## Ccdc58 – Coiled-coil domain-containing protein 58, Mus musculus

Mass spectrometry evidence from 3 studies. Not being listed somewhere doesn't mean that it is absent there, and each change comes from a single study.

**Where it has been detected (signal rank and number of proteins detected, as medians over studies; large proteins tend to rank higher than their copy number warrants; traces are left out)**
Hepa 1-6 cells  no. 1400 of 4500 (1 study)
N9 microglia  no. 1900 of 6300 (1 study)
NSC-34 cells  no. 3000 of 6300 (1 study)
Th2 cells  no. 4000 of 7100 (1 study)